Equus caballus O-GlcNAcase (OGA)

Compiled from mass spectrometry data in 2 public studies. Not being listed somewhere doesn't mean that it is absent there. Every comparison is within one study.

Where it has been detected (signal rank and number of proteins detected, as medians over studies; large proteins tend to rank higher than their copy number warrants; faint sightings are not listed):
  endometrium	rank 1400 of 2000 (1 study)
  superficial digital flexor tendon	rank 2100 of 4600 (1 study)
  deep digital flexor tendon	rank 2200 of 3900 (1 study)
  common digital extensor tendon	rank 2300 of 3800 (1 study)